# C4B63_14g68 Paraflagellar rod component, Trypanosoma cruzi [A0A2V2VN32]

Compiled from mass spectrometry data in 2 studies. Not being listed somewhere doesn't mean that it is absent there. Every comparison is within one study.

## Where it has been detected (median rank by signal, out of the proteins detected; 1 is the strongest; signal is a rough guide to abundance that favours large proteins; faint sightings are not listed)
- cultured cells [#340 of 3200 (1 study)]
- cultured cells (Trypanosoma cruzi with Rattus norvegicus) [#570 of 3100 (1 study)]
- trypomastigotes [#650 of 2300 (1 study)]

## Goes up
- Trypanosoma cruzi Sylvio X10 metacyclic trypomastigotes purified from culture vs Trypanosoma cruzi Sylvio X10 epimastigotes from axenic culture; metacyclic trypomastigotes vs epimastigotes: 2.3× (n=4)
- Trypanosoma cruzi Sylvio X10 cell culture-derived trypomastigotes from infected H9-C2 cardiomyocyte cultures vs Trypanosoma cruzi Sylvio X10 epimastigotes from axenic culture; cell-derived trypomastigotes vs epimastigotes: 1.9× (n=4)